# Os10g0151800 protein (LOC_Os10g06130), Oryza sativa

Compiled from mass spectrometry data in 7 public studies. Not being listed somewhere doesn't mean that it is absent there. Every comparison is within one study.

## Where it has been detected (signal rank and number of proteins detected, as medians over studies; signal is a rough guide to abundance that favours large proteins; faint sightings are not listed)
- leaf | no. 730 of 6200 (5 studies, 680 to 3200)
- leaf (Oryza sativa with Magnaporthe oryzae) | no. 660 of 2300 (1 study)
- cultured cells | no. 890 of 1900 (1 study)
- shoot | no. 1600 of 4300 (1 study)
- shoot (Oryza sativa with Rhizoctonia solani) | no. 1800 of 4300 (1 study)

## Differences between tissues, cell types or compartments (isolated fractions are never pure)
- Oryza sativa | seed vs leaf | 4.2× lower (n=3)